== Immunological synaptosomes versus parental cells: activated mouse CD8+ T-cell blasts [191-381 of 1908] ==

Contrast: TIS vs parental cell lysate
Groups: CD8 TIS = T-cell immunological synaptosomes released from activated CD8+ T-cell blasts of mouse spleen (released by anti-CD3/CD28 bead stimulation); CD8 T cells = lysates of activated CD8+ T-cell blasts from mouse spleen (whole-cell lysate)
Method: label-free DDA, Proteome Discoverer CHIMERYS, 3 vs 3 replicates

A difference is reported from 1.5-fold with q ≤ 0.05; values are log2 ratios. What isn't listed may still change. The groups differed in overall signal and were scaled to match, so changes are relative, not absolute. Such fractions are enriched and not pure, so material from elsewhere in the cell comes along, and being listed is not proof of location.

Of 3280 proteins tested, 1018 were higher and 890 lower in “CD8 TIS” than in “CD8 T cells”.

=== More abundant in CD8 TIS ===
Gnaq  +6.3, 3/3 agree
Slc44a2  +6.3, 3/3 agree
Slc7a5  +6.3, 3/3 agree
Ly9  +6.3, 3/3 agree
Atp2b4  +6.3, 3/3 agree
Ccm2  +6.3, 3/3 agree
Golga7  +6.2, 3/3 agree
Cd3g  +6.1, 3/3 agree
Slc16a3  +6.1, 3/3 agree
Cib1  +6.1, 3/3 agree
Exoc2  +6.1, 3/3 agree
Rap2a  +6.1, 3/3 agree
Pecam1  +6.1, 3/3 agree
Rhbdf2  +6.1, 3/3 agree
Dpp4  +6.1, 3/3 agree
Mvb12a  +6.1, 3/3 agree
Itch  +6.1, 3/3 agree
Slc4a7  +6.1, 3/3 agree
Rap2b  +6.0, 3/3 agree
Atp11b  +6.0, 3/3 agree
Ms4a6b  +6.0, 3/3 agree
Grk6  +6.0, 3/3 agree
Snap23  +5.9, 3/3 agree
Chmp2a  +5.9, 3/3 agree
Tgfbr2  +5.9, 3/3 agree
Cnp  +5.9, 3/3 agree
Bub1b  +5.9, 3/3 agree
Glipr2  +5.8, 3/3 agree
Plscr1  +5.8, 3/3 agree
Gnb2  +5.8, 3/3 agree
Icos  +5.8, 3/3 agree
Atp8b2  +5.8, 3/3 agree
Ogn  +5.8, 3/3 agree
Rab35  +5.8, 3/3 agree
Rbm5  +5.8, 3/3 agree
Hycc1  +5.8, 3/3 agree
Dip2b  +5.8, 3/3 agree
Tsg101  +5.7, 3/3 agree
Ppp1r16b  +5.7, 3/3 agree
Chmp4b  +5.7, 3/3 agree
Entpd1  +5.7, 3/3 agree
Igsf8  +5.7, 3/3 agree
Alcam  +5.7, 3/3 agree
Rftn1  +5.7, 3/3 agree
Taok3  +5.7, 3/3 agree
Map4k4  +5.7, 3/3 agree
Ccr7  +5.7, 3/3 agree
Cd9  +5.6, 3/3 agree

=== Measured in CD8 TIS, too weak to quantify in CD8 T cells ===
Clec2i  3/3 replicates
P06320 (T-cell receptor beta chain V region CTL-F3)  3/3 replicates
Ccdc69  3/3 replicates
Pip5k1c  3/3 replicates
Spata13  3/3 replicates
Tbxa2r  3/3 replicates
Cd1d1  3/3 replicates
Stxbp1  3/3 replicates
Slirp  3/3 replicates
Slc52a3  3/3 replicates
Ctla4  3/3 replicates
Relt  3/3 replicates
Farp1  3/3 replicates
Traf3  3/3 replicates
Stk11  3/3 replicates
Slc28a2  3/3 replicates
Agap2  3/3 replicates
Laptm5  3/3 replicates
Mup18  3/3 replicates
Prag1  3/3 replicates
Znrf2  3/3 replicates
Txnip  3/3 replicates
Cdan1  3/3 replicates
Pkp2  3/3 replicates
Q8K207 (Uncharacterized protein C1orf21 homolog)  3/3 replicates
Slc43a1  3/3 replicates
Fhl3  3/3 replicates
Epn1  3/3 replicates
D3Ertd751e  3/3 replicates
Ptger4  3/3 replicates
Nck2  3/3 replicates
Atp6ap1  3/3 replicates
Tmem154  3/3 replicates
Zdhhc18  3/3 replicates
Nedd9  3/3 replicates
Ptprs  3/3 replicates
Rint1  3/3 replicates
Arl8a  3/3 replicates
Slc39a14  3/3 replicates
Lrrc8d  3/3 replicates
Map2k5  3/3 replicates
Mark3  3/3 replicates
Lrp8  3/3 replicates
Mtmr3  3/3 replicates
P04212 (T-cell receptor beta chain V region LB2)  3/3 replicates
Adam8  3/3 replicates
Tnfaip8l1  3/3 replicates

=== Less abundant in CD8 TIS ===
Rbm17  -6.0, 2/2 agree
Pus1  -6.0, 3/3 agree
Rad21  -6.0, 2/2 agree
Anp32e  -5.9, 3/3 agree
Tubal3  -5.8, 3/3 agree
Suclg1  -5.8, 2/2 agree
Pdcl3  -5.8, 3/3 agree
Usp3  -5.8, 2/2 agree
Pfas  -5.8, 3/3 agree
Bcl2  -5.8, 3/3 agree
Orc3  -5.8, 2/2 agree
Ifrd2  -5.7, 2/2 agree
Parp1  -5.7, 3/3 agree
Ubap2l  -5.7, 3/3 agree
Rbm19  -5.7, 2/2 agree
Gtf2f1  -5.7, 2/2 agree
Dlat  -5.6, 3/3 agree
Eif6  -5.6, 3/3 agree
Adissp  -5.6, 2/2 agree
Cpox  -5.6, 2/2 agree
Nap1l4  -5.6, 2/2 agree
Cops2  -5.5, 2/2 agree
Rfc3  -5.5, 2/2 agree
Enoph1  -5.5, 3/3 agree
Hmgb1  -5.5, 2/2 agree
Psmg3  -5.5, 2/2 agree
Psma2  -5.4, 3/3 agree
Ddx20  -5.4, 3/3 agree
Rnf2  -5.4, 3/3 agree
Ptpn23  -5.4, 3/3 agree
Degs1  -5.3, 2/2 agree
Ptcd2  -5.3, 2/2 agree
Fau  -5.3, 2/2 agree
Grwd1  -5.3, 2/2 agree
Ube4b  -5.3, 3/3 agree
Cdc16  -5.2, 2/2 agree
Naca  -5.2, 3/3 agree
Usp4  -5.2, 2/2 agree
Spryd4  -5.2, 2/2 agree
Ttc5  -5.2, 2/2 agree
Golph3  -5.2, 2/2 agree
Ndufb5  -5.1, 2/2 agree
Tmed2  -5.1, 3/3 agree
Hnrnpdl  -5.1, 3/3 agree
Eif3m  -5.1, 3/3 agree
Ddx47  -5.0, 3/3 agree
Srsf10  -5.0, 2/2 agree
Oat  -5.0, 3/3 agree

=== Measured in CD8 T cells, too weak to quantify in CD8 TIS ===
Bud23  3/3 replicates
Ik  3/3 replicates
Mtco1  3/3 replicates
Usp10  3/3 replicates
Ndufb10  3/3 replicates
Prrc1  3/3 replicates
Paf1  3/3 replicates
Usp19  3/3 replicates
Hnrnph2  3/3 replicates
Nop9  3/3 replicates
Snrpf  3/3 replicates
Nedd1  3/3 replicates
Ctr9  3/3 replicates
Mrpl19  3/3 replicates
Mrpl1  3/3 replicates
Nedd4  3/3 replicates
Utp3  3/3 replicates
Rrbp1  3/3 replicates
Mtpap  3/3 replicates
Srsf4  3/3 replicates
Crtam  3/3 replicates
Esf1  3/3 replicates
Luc7l  3/3 replicates
Nup35  3/3 replicates
Dhx36  3/3 replicates
Lars2  3/3 replicates
Mrpl11  3/3 replicates
Fam98a  3/3 replicates
Pfdn5  3/3 replicates
Mix23  3/3 replicates
Pold3  3/3 replicates
Sgpp1  3/3 replicates
Rbm15  3/3 replicates
Sra1  3/3 replicates
Cmpk2  3/3 replicates
Pum2  3/3 replicates
Pdk1  3/3 replicates
Isg15  3/3 replicates
Ckap2  3/3 replicates
Bri3bp  3/3 replicates
Fam136a  3/3 replicates
Fmr1  3/3 replicates
Srp19  3/3 replicates
Macroh2a2  3/3 replicates
Mvd  3/3 replicates
Ciapin1  3/3 replicates
Dnajc11  3/3 replicates
Derl1  3/3 replicates